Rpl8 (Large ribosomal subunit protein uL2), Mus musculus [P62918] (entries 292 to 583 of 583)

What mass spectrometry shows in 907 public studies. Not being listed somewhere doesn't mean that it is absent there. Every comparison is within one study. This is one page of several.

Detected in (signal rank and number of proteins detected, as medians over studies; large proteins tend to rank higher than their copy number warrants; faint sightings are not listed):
- aorta | no. 820 of 3600 (5 studies, 540 to 1100)
- blood myeloid cells | no. 1100 of 6000 (1 study)
- 4-cell embryo | no. 840 of 3600 (2 studies, 460 to 1200)
- tendon | no. 670 of 2300 (3 studies, 120 to 1200)
- cerebral cortex | no. 950 of 4500 (15 studies, middle half 510 to 1200)
- monocytic MDSCs | no. 610 of 1900 (1 study)
- brain | no. 970 of 4700 (44 studies, middle half 640 to 1300)
- superior mesenteric artery | no. 710 of 2400 (1 study)
- flexor digitorum brevis muscle | no. 590 of 1700 (1 study)
- skin fibroblasts | no. 1100 of 5400 (1 study)
- Renca cells | no. 450 of 920 (1 study)
- sciatic nerve | no. 1100 of 5500 (6 studies, 320 to 2200)
- hippocampus | no. 940 of 4100 (44 studies, middle half 750 to 1300)
- lens fiber cells | no. 720 of 2300 (1 study)
- hypothalamus | no. 1100 of 5000 (8 studies, middle half 800 to 1300)
- subcutaneous adipose tissue | no. 1200 of 6200 (2 studies, 1000 to 1400)
- lung neutrophils | no. 980 of 4000 (2 studies, 780 to 1200)
- heart left ventricle | no. 840 of 2900 (7 studies, 360 to 1400)
- mini-oocytes | no. 1200 of 6000 (1 study)
- tibialis anterior muscle | no. 730 of 2000 (3 studies, 350 to 910)
- intestinal dendritic cells | no. 400 of 580 (1 study)
- KPK cells | no. 1000 of 3700 (1 study)
- nucleus accumbens | no. 680 of 1700 (2 studies, 540 to 820)
- dentate gyrus | no. 1000 of 3800 (2 studies, 340 to 1700)
- mixed forebrain culture | no. 970 of 3300 (1 study)
- adipose tissue | no. 1400 of 6500 (1 study)
- heart infarct border zone | no. 920 of 2900 (1 study)
- TtT/GF cells | no. 760 of 2000 (1 study)
- thalamus | no. 1700 of 8800 (1 study)
- cortex | no. 1100 of 3400 (4 studies, 560 to 3200)
- 1-cell embryo | no. 980 of 2500 (1 study)
- astrocytes | no. 1600 of 6800 (2 studies, 1600 to 1700)
- intestinal villus | no. 640 of 1000 (1 study)
- quadriceps muscle | no. 1100 of 3100 (3 studies, 840 to 1200)
- cerebrospinal fluid | no. 1100 of 2800 (1 study)
- forebrain | no. 1400 of 4700 (2 studies, 980 to 1900)
- muscle-tendon junction | no. 1200 of 3400 (1 study)
- intestinal smooth muscle | no. 650 of 960 (1 study)
- cone photoreceptors | no. 720 of 1100 (1 study)
- prefrontal cortex | no. 1600 of 5600 (4 studies, 1400 to 1900)
- medial prefrontal cortex | no. 1100 of 2400 (1 study)
- dorsal root ganglion macrophages | no. 940 of 1900 (1 study)
- lung fibroblasts | no. 1800 of 7100 (1 study)
- activated splenocytes | no. 1600 of 5000 (1 study)
- glomeruli | no. 2200 of 9700 (1 study)
- blood plasma | no. 1100 of 2400 (1 study)
- peripheral nerve | no. 1200 of 2900 (1 study)
- hippocampal slice culture | no. 980 of 1800 (1 study)
- diaphragm | no. 1800 of 6100 (1 study)
- germinal vesicle oocytes | no. 1500 of 3800 (2 studies, 840 to 2100)
- small intestine | no. 1800 of 6000 (2 studies, 270 to 3400)
- full-grown oocytes | no. 1300 of 3200 (2 studies, 980 to 1700)
- lacrimal gland | no. 960 of 1500 (1 study)
- urine | no. 1200 of 2000 (1 study)
- synovial fluid | no. 1200 of 2000 (1 study)
- ventral tegmental area | no. 1600 of 3200 (1 study)
- 2-cell embryo | no. 1500 of 2200 (1 study)

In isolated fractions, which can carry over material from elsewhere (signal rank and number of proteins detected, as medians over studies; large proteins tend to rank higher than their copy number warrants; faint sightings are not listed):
- iKras PDAC cells, RNA-bound proteins (OOPS interface) | no. 7 of 2200 (1 study)
- Engelbreth-Holm-Swarm sarcoma, extracellular matrix | no. 11 of 1600 (1 study)
- embryonic tissues, ribosomes | no. 11 of 570 (1 study)
- stem cells, chromatin | no. 34 of 4300 (1 study)
- frontal cortex, synaptosomes | no. 30 of 3000 (1 study)
- neocortex, 80S ribosomes | no. 26 of 2200 (1 study)
- C2C12 cells, cytoplasm | no. 47 of 6900 (1 study)
- bone marrow, cytoplasm | no. 51 of 7300 (1 study)
- induced regulatory T cells, cell surface | no. 32 of 2400 (1 study)
- hepatic stellate cells, cytosol | no. 39 of 3100 (1 study)
- brain microvessels, microvascular fragments | no. 69 of 9100 (1 study)
- neocortex, polysomes | no. 34 of 2000 (1 study)
- embryonic stem cells, ribosome-associated proteins | no. 23 of 730 (1 study)
- embryonic stem cells, ribosome pellet | no. 25 of 730 (1 study)
- RAW264.7 cells, exosomes | no. 28 of 790 (1 study)
- leptotene/zygotene spermatocytes, chromatin | no. 43 of 1700 (1 study)
- GT1-7 cells, mitochondria | no. 62 of 3400 (1 study)
- macrophages, ribosomes | no. 47 of 1400 (1 study)
- GT1-7 cells, light organelle pellet | no. 76 of 3500 (1 study)
- J774 macrophages, light membranes | no. 72 of 3100 (1 study)
- B16-F10 cells, protein aggregates | no. 48 of 1400 (1 study)
- brain, extracellular vesicles | no. 76 of 2300 (2 studies, 68 to 84)
- bone marrow, membranes | no. 150 of 8500 (1 study)
- T-cell blasts, exosomes | no. 91 of 3100 (1 study)
- hepatic stellate cells, membranes | no. 110 of 3900 (1 study)
- cytotoxic T cells, culture medium | no. 62 of 1000 (1 study)
- mesothelial cells, cytosol | no. 140 of 4200 (1 study)
- small intestinal epithelial cells, cytosol | no. 150 of 4900 (1 study)
- kidney, ribosomes | no. 40 of 310 (1 study)
- Matrigel, extracellular matrix | no. 49 of 460 (1 study)
- pachytene/diplotene/diakinesis spermatocytes, chromatin | no. 110 of 2000 (1 study)
- embryonic stem cells, mitotic chromosomes | no. 140 of 3100 (1 study)
- Neuro-2a cells, soluble fraction | no. 87 of 1300 (1 study)
- embryonic stem cells, cytosol | no. 140 of 3300 (1 study)
- bone marrow neutrophils, neutrophil extracellular traps | no. 170 of 4600 (1 study)
- heart, decellularized extracellular matrix | no. 130 of 2600 (1 study)
- MC3T3-E1 cells, matrix vesicles | no. 100 of 1600 (1 study)
- liver, post-nuclear supernatant | no. 160 of 3800 (1 study)
- inferior colliculus, synaptosome-enriched P2 fraction | no. 190 of 4700 (1 study)
- RAW264.7 cells, extracellular vesicles | no. 84 of 930 (1 study)
- mesothelial cells, membranes | no. 210 of 6000 (1 study)
- brown adipocytes, mitochondria | no. 160 of 3200 (1 study)
- C2C12 cells, nucleus | no. 220 of 5800 (1 study)
- bone marrow-derived dendritic cells, phagosomes | no. 140 of 2300 (1 study)
- pancreatic islets, culture medium | no. 32 of 110 (1 study)
- retina, membranes | no. 200 of 4200 (1 study)
- cerebral cortex, cytosol | no. 280 of 8200 (1 study)
- brain, pericentric heterochromatin | no. 170 of 2800 (1 study)
- forebrain, ribosome-enriched fraction | no. 67 of 400 (1 study)
- embryonic stem cells, acid-extracted histones | no. 120 of 1200 (1 study)
- small intestinal epithelial cells, membranes | no. 280 of 6400 (1 study)
- cancer-associated fibroblasts, culture medium | no. 210 of 3400 (1 study)
- heart left ventricle, soluble fraction | no. 220 of 3800 (1 study)
- brain, nucleus | no. 210 of 3100 (1 study)
- pluripotent stem cells, chromatin | no. 280 of 5600 (1 study)
- splenic dendritic cells, intracellular compartment | no. 150 of 1500 (1 study)
- testis, 80S ribosomes | no. 150 of 1400 (1 study)
- RAW264.7 osteoclast-like cells, extracellular vesicles | no. 100 of 610 (1 study)
- T-cell blasts, T-cell immunological synaptosomes | no. 240 of 3300 (1 study)
- bone marrow neutrophils, neutrophil extracellular traps (Mus musculus with SFTS virus) | no. 270 of 4200 (1 study)
- SCLC cells, extracellular vesicles | no. 200 of 2300 (1 study)
- embryonic stem cells, nucleus | no. 280 of 4200 (3 studies, 44 to 290)
- liver, nucleus | no. 230 of 2800 (1 study)
- liver, nuclear extract | no. 370 of 6500 (1 study)
- embryonic fibroblasts, membranes | no. 280 of 3700 (1 study)
- cortical neurons, membranes | no. 200 of 1900 (1 study)
- liver, membranes | no. 270 of 3500 (1 study)
- liver, ribosomes | no. 77 of 280 (1 study)
- lens, membranes | no. 84 of 330 (1 study)
- 4T1 cells, extracellular vesicles | no. 160 of 1100 (1 study)
- cortical neuron soma, soma | no. 360 of 5800 (1 study)
- hippocampus, cytosol | no. 440 of 7800 (1 study)
- cytotoxic T cells, extracellular vesicles | no. 200 of 1500 (1 study)
- pancreas, extracellular matrix-enriched fraction | no. 180 of 1200 (1 study)
- brain, ribosomes | no. 94 of 340 (1 study)
- retina photoreceptor segments, photoreceptor segments | no. 280 of 3000 (1 study)
- C2C12 myotubes, culture medium | no. 180 of 1200 (1 study)
- spinal cord, insoluble fraction | no. 330 of 3800 (1 study)
- placenta, extracellular vesicles | no. 190 of 1200 (1 study)
- liver, mitochondria | no. 260 of 2200 (5 studies, 40 to 360)
- pancreatic cancer cell lines, culture medium | no. 140 of 650 (1 study)
- tail tendon, high salt/SDS extract | no. 180 of 1100 (1 study)
- retina outer nuclear layer, outer nuclear layer | no. 320 of 3200 (1 study)
- MH-S cells, extracellular vesicles | no. 400 of 4300 (1 study)
- tail tendon, soluble fraction | no. 310 of 2600 (1 study)
- Neuro-2a cells, insoluble fraction | no. 180 of 800 (1 study)
- iKras PDAC cells, OOPS organic phase | no. 330 of 2600 (1 study)
- adipocytes, extracellular vesicles | no. 270 of 1800 (1 study)
- embryonic stem cells, chromatin | no. 390 of 3400 (6 studies, 130 to 880)
- hepatocytes, culture medium | no. 260 of 1400 (1 study)
- bone marrow c-Kit+ cells, culture medium | no. 230 of 1000 (1 study)
- 3T3-J2 fibroblasts, culture medium | no. 240 of 1100 (1 study)
- liver, pericentric heterochromatin | no. 340 of 2100 (1 study)
- cerebral cortex, synaptic fraction | no. 310 of 1700 (1 study)
- primary hepatocytes, insoluble fraction | no. 370 of 2200 (1 study)
- intestinal organoids, mitochondria | no. 410 of 2700 (1 study)
- splenic dendritic cells, plasma membrane | no. 300 of 1400 (1 study)
- pancreas, soluble fraction | no. 520 of 4000 (1 study)
- primary hepatocytes, culture medium | no. 450 of 2900 (1 study)
- hippocampus, P2 membrane fraction | no. 450 of 2900 (1 study)
- E0771 LM2 cells, plasma membrane | no. 490 of 3300 (1 study)
- primary myoblasts, cytoplasm | no. 550 of 3800 (1 study)
- spleen, integral membranes | no. 420 of 2200 (1 study)
- epiblast stem cells, chromatin | no. 580 of 4000 (1 study)
- heart, mitochondria | no. 330 of 1300 (1 study)
- RAW264.7 cells, phagosomes | no. 510 of 2800 (1 study)
- brain endothelial cells, culture medium | no. 440 of 2000 (1 study)
- bone marrow-derived macrophages, culture medium | no. 340 of 1200 (1 study)
- cerebral cortex, synaptosomes | no. 800 of 6400 (2 studies, 660 to 950)
- liver, cytoplasm | no. 830 of 6600 (1 study)
- cortical cultures, culture medium | no. 510 of 2500 (1 study)
- B16-F10 cells, extracellular vesicles | no. 400 of 1500 (1 study)
- hippocampus, autophagic vesicles | no. 450 of 1800 (1 study)
- embryonic stem cells, nuclear extract | no. 650 of 3800 (1 study)
- forebrain excitatory neurons, nucleus | no. 500 of 2100 (1 study)
- heart, membranes | no. 680 of 3800 (2 studies, 530 to 830)
- hippocampus, synaptosomes | no. 790 of 5000 (3 studies, 620 to 1000)
- embryonic fibroblasts, chromatin gradient fraction 2 | no. 500 of 1900 (1 study)
- dental epithelium, nucleus | no. 510 of 2000 (1 study)
- lung, nuclear extract | no. 1000 of 7400 (1 study)
- kidney, nuclear extract | no. 990 of 7200 (1 study)
- hippocampus, synaptic membranes | no. 630 of 2900 (1 study)
- dermal microvascular endothelial cells, extracellular vesicles | no. 680 of 3300 (1 study)
- embryonic fibroblasts, cytoplasm | no. 540 of 2000 (1 study)
- brain and spinal cord, myelin | no. 810 of 4400 (1 study)
- 9091 pancreatic cancer cells, culture medium | no. 640 of 2700 (1 study)
- 8661 pancreatic cancer cells, culture medium | no. 660 of 2600 (1 study)
- liver, extracellular matrix | no. 710 of 2800 (1 study)
- prefrontal cortex, synaptic membranes | no. 740 of 3100 (1 study)
- striatum, synaptic membranes | no. 760 of 3000 (1 study)
- cerebellum, synaptic membranes | no. 780 of 3000 (1 study)
- cortical cultures, culture medium (Mus musculus with Human alphaherpesvirus 1) | no. 730 of 2600 (1 study)
- early differentiated embryonic stem cells, chromatin | no. 940 of 4200 (1 study)
- lung, extracellular vesicles | no. 760 of 2600 (1 study)
- gonadal white adipocytes, culture medium | no. 1200 of 6900 (1 study)
- brain endothelial cells, extracellular vesicles | no. 1200 of 4900 (1 study)
- astrocytes, culture medium | no. 1000 of 3400 (1 study)
- cerebral cortex, synaptoneurosomes | no. 2100 of 8600 (1 study)
- striatum, synaptosomes | no. 2300 of 7800 (1 study)

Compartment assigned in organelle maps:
- ribosome | kidney, liver, tibialis anterior muscle

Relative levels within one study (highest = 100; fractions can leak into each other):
- blastocyst 100, morula 28, germinal vesicle oocytes 8
- liver 100, heart 55, lung 55, kidney 54, down to cerebellum 41
- liver 100, kidney 55, brain 23
- thymus 100, spleen 72, lung 36, kidney 10
- blastocyst 100, morula 49, 8-cell embryo 34, late 1-cell embryo 28, down to 4-cell embryo 18
- liver 100, kidney 53, brain 33
- bone marrow 100, spleen 75, large intestine 38, liver 37, down to small intestine 3
- paw skin 100, dorsal root ganglion 85, dorsal spinal cord 24, sciatic nerve 15
- fractions of neural stem cells: cytosol 100, whole 58, nucleus 16
- fractions of 4T1 cells: 2800 g pellet 100, small extracellular vesicles 74, large extracellular vesicles 56, blebbisomes 19, down to motile vesicles 1

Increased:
- 8-cell embryo vs 4-cell embryo, in mouse oocytes and preimplantation embryos: 1.9× (n=3)
- high-fat diet vs normal chow diet, in aorta arch of adult male Ldlr-/- mice: 1.5× (n=5)
- angiotensin II infusion vs saline, in aorta segments of adult male Apoe-/- mice: 1.6× (n=48)
- angiotensin II infusion vs saline, in aorta segments of adult male Ldlr-/- mice: 1.9× (n=48)
- high-fat diet vs regular chow diet, 3 months, in aorta of Ldlr-deficient mice: 1.7× (n=4)
- high-fat diet vs regular chow diet, 6 months, in aorta of Ldlr-deficient mice: 1.7× (n=4)
- LPS + IL-4 stimulation vs naive, in primary B cells from mouse lymph nodes, activated in culture: 2.6× (n=3)
- activated vs naive, in primary B cells from mouse lymph nodes: 3.1× (n=3)
- LPS and IL-4 (24 h) vs naive, in CD19+ B cells sorted from lymph nodes of adult C57BL/6 mice: 2.1× (n=3)
- TLR9 ligand added vs none, in Rock1 knockout B cells stimulated with anti-IgM and anti-CD40, in splenic CD23+ B cells from mice, purified and stimulated in vitro: 1.3× (n=4)
- anti-CD40 (40 h) vs naive, in B cells purified from lymph nodes of adult C57BL/6 mice: 2.1× (n=3)
- anti-CD40 + IL-4 (40 h) vs naive, in B cells purified from lymph nodes of adult C57BL/6 mice: 2.8× (n=3)
- anti-IgM (40 h) vs naive, in B cells purified from lymph nodes of adult C57BL/6 mice: 3.3× (n=3)
- anti-IgM + anti-CD40 (40 h) vs naive, in B cells purified from lymph nodes of adult C57BL/6 mice: 3.3× (n=3); this study has 2 more such comparisons
- blastocyst vs full-grown oocyte, in blastocysts from C57BL/6J female x PWK/PhJ male mice, cultured in vitro from 8-cell embryos vs full-grown oocytes of C57BL/6J female mice: 4× (n=2)
- mTOR inhibitor (2 days) vs normal E4.5, in single pre-implantation mouse embryos: 1.5× (n=5)
- repetitive mild closed head injury with vehicle vs naive uninjured, in brain of adult male C57BL/6 mice: 1.6× (n=4)
- cold (6 °C) for 7 days vs thermoneutrality (30 °C), in crude mitochondrial fraction from brown adipose tissue of adult mice: 2.6× (n=3)
- sorafenib vs DMSO, in C2C12 mouse myotubes: 1.8× (n=3)
- 24 h anti-CD3/CD28 activation vs resting, wild type, in naive CD4 T cells sorted from lymph nodes of mice: 1.8× (n=3)
- CD3/CD28 stimulation for 48 h vs not stimulated, Foxk1 knockout, in CD8+ T cells from wild-type mice: 1.6× (n=4)
- DSS colitis day 80 vs healthy, in decellularized extracellular matrix of colon from mice: 3.9× (n=5)
- lysolecithin lesion at 7 dpi vs no injection, in corpus callosum of mice: quantified only in 7 dpi (n=4)
- glutamate (30 min) vs untreated, in cultured primary cortical neurons from mouse embryos (DIV7): 1.6× (n=3)
- RAPIDASH eluate vs sucrose cushion pellet, in ribosome-associated proteins enriched by RAPIDASH from mouse E14 embryonic stem cells vs ribosome-containing sucrose cushion pellet from mouse E14 embryonic stem cells: 1.5× (n=3)
- medium from Atg7 knockout adipocytes vs medium from wild type adipocytes, both on high-fat diet, in medium conditioned for 24 h by gonadal white adipose tissue adipocytes from high-fat-diet-fed mice: 1.9× (n=4)
- Bud23 knockout (Mck-Cre) vs Cre-negative littermate control, in hearts of 26-day-old Bud23 fl/fl mice: 1.5× (n=3)
- heterozygous Chchd10 mutant knock-in vs wild type, in heart tissue of mice: 1.5× (n=4)
- Pam3CSK4 (100 ng/mL, 6 h) vs untreated, in immortalized bone-marrow-derived macrophages from mice: 1.6× (n=3)
- transfected Kdo2-lipid A (1 ng/mL, 24 h) vs untreated, in immortalized bone-marrow-derived macrophages from mice: 1.6× (n=3)
- Pam3CSK4 priming then transfected Kdo2-lipid A vs untreated, in immortalized bone-marrow-derived macrophages from mice: 1.7× (n=3)
- wild-type Citrobacter rodentium infection vs uninfected, in intestinal epithelial cells isolated from the colon of mice: 1.4× (n=2)
- high-fat diet vs normal chow diet, in liver of adult male C57BL/6J mice: 1.9× (n=2)
- p62 T352A knock-in vs p62 wild type, both with hepatocyte Atg7 knockout, in cytoplasmic fraction of livers from 3-month-old C57BL/6 mice: 1.6×
- IgE and IL-4 vs untreated, in cultured primary mouse mast cells: 1.5× (n=4)
- IgE and IL-33 vs untreated, in cultured primary mouse mast cells: 2.1× (n=4)
- IL-4 and IL-33 vs untreated, in cultured primary mouse mast cells: 1.8× (n=4)
- IgE, IL-4 and IL-33 vs untreated, in cultured primary mouse mast cells: 2.3× (n=4)
- 4F mini-oocytes (day 21) vs in vivo fully grown oocytes, in oocyte-like cells (mini-oocytes) induced in culture from mouse embryonic stem cells vs fully grown oocytes collected from ovaries of mice: 1.6× (n=3)
- morula vs 8-cell embryo, in mouse oocytes and pre-implantation embryos, zona pellucida removed: quantified only in Morula (n=2)
- 24 h activation with anti-CD3/CD28 vs resting, young mice, in naive CD4+ T cells purified from spleens of mice: 1.8× (n=3)
- cycloheximide vs control, in mouse NIH/3T3 fibroblasts: 1.6× (n=4)
- high-fat diet vs low-fat diet, in pancreas of C57BL/6J mice: 3.2× (n=12)

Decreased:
- trametinib plus nintedanib (3 days) vs untreated, in secreted proteins in concentrated culture supernatant of mouse 9091 pancreatic cancer cells: 1.9× (n=3)
- methyl beta-cyclodextrin (6 h) vs vehicle, in membrane fraction of bone marrow cells from INR leukemic mice cultured ex vivo: 1.8× (n=3)
- M1 polarisation vs M0, wild-type macrophages, in conditioned medium (secretome) of cultured wild-type mouse bone marrow-derived macrophages: 1.6× (n=4)
- 4 weeks vs 1 week of age, in brain of C57BL/6J mice: 1.8× (n=9)
- high-fat diet vs normal chow diet, in interscapular brown adipose tissue of mice: 1.3× (n=4)
- CYLD-deficient vs wild-type, day 3 of reprogramming, in mouse embryonic fibroblasts and early iPSC colonies during reprogramming with Yamanaka factors: 1.6× (n=3)
- Lonp1 siRNA knockdown vs non-targeting siRNA, both in Clpp knockout cells, in immortalized mouse embryonic fibroblasts: 1.5× (n=3)
- 2i + LIF medium vs serum + LIF medium, in chromatin purified by SPACE from 46C mouse embryonic stem cells: 1.6× (n=2)
- hypoxia (10% O2) 24 h vs normoxia, in mouse HL-1 cardiomyocyte cells: 1.6× (n=3)
- hypoxia (10% O2) 48 h vs normoxia, in mouse HL-1 cardiomyocyte cells: 1.9× (n=3)
- day 4 neutrophils vs day 0 progenitors, control cells, in neutrophils differentiated from mouse Hoxb8 cells for 4 days vs mouse Hoxb8 cell-derived progenitors, before differentiation: 3.6× (n=3)
- hepatocyte-specific Atg7 knockout vs control, in cytoplasmic fraction of livers from 3-month-old C57BL/6 mice: 1.6×
- high-fat diet vs normal chow diet, in liver of mice: 1.8× (n=8)
- 450 mOsm/l medium vs 350 mOsm/l control, both at 37 °C, in quiescent primary lung fibroblasts from mice, grown to confluence in culture: 1.5× (n=2)
- day 21 vs day 7 of osteogenic differentiation, in matrix vesicles isolated from extracellular matrix of MC3T3-E1 mouse osteoblast cultures: 4.6× (n=3)
- E15.5 vs E14, in neocortex lysate of CD-1 mice: 1.7× (n=3)
- p300/CBP double knockout (day 5) vs wild type, in tibialis anterior skeletal muscle of adult mice: 1.4× (n=3)
- old vs young, in back skin of mice: 1.3× (n=4)

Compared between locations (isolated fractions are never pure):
- MoVes vs small EVs, in extracellular vesicles from mouse 4T1 breast cancer cells: 47× lower (n=3)
- MoVes vs large EVs, in extracellular vesicles from mouse 4T1 breast cancer cells: 47× lower (n=3)
- MDVs vs parental mitochondria, PINK1 wild-type, in Mus musculus brain: 2.4× higher (n=3)
- brain capillary fraction vs whole brain lysate, in Mus musculus: 1.6× higher (n=4)
- isolated brain endothelial cells vs full brain tissue, in Mus musculus: 1.8× higher (n=4)
- dorsal spinal cord vs dorsal root ganglia, in Mus musculus: 3.3× lower (n=6)
- kidney vs brain, in Mus musculus: 2.4× higher (n=2)
- kidney vs brain, in Mus musculus: 1.6× higher (n=2)
- kidney vs liver, ZT4, in Mus musculus nuclear extract: 2.7× lower (n=3)
- kidney vs liver, ZT7, in Mus musculus nuclear extract: 3.1× lower (n=3)
- liver vs kidney, in Mus musculus: 1.7× higher (n=4)
- liver vs brain, in Mus musculus: 4.4× higher (n=2)
- liver vs brain, in Mus musculus: 3× higher (n=2)
- lung vs kidney, in Mus musculus: 3.1× higher (n=3)
- lung vs liver, in Mus musculus membranes: 4.3× lower (n=3)
- lung vs liver, ZT7, in Mus musculus nuclear extract: 6.4× lower (n=3)
- nucleus vs whole cell input, in mouse neural stem cells: 3.6× lower (n=4)
- nucleus vs cytosol, in mouse neural stem cells: 6.1× lower (n=4)
- preCFU-E vs preMegE, both wild type, in Mus musculus: 1.6× higher (n=3)
- right atrium vs right ventricle, in heart tissue of mice: 1.5× lower (n=3)
- exosomes vs parental cell lysate, in Mus musculus T-cell blasts: 2.9× higher (n=3)
- TIS vs parental cell lysate, in Mus musculus T-cell blasts: 3× higher (n=3)

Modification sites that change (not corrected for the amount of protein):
- S14 phosphorylation (P62918): EPO vs untreated, wild-type JAK2, in mouse Ba/F3 pro-B cells expressing JAK2: 2.1× higher (n=4)
- S14 phosphorylation (P62918): 32 °C vs 37 °C, both in 350 mOsm/l medium, in quiescent primary lung fibroblasts from mice, grown to confluence in culture: 2× lower (n=2)